**spoVT Stage V sporulation protein T in Bacillus subtilis**

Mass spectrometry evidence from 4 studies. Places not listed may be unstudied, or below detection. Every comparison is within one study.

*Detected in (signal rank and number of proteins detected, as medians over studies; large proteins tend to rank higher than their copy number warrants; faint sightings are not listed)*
- spores and germinating cells — #4 of 1500 (1 study)
- spores — #25 of 1500 (2 studies, 13 to 37)

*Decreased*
- 20 h vs 8 h of biofilm growth [pellicle biofilm of Bacillus subtilis NCIB 3610]: 4.2× (n=3)